HXXXD-type acyl-transferase family protein (LOC100283365), Zea mays

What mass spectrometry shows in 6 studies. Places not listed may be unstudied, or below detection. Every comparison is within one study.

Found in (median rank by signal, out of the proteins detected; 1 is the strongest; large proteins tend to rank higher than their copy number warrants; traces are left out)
• root (Zea mays with Herbaspirillum seropedicae): rank 390 of 1000 (1 study)
• root: rank 410 of 1000 (5 studies, 160 to 1400)

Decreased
• drought (40% field capacity) vs ambient moisture (80% field capacity), both with autoclaved inoculum [roots of greenhouse-grown maize plants inoculated with Andropogon virginicus soil rhizobiota]: 3× (n=3)
• low nitrogen (10% N) vs high nitrogen (100% N) [roots of popcorn inbred line P2 (high nitrogen use efficiency) at V6 stage]: 2.7× (n=3)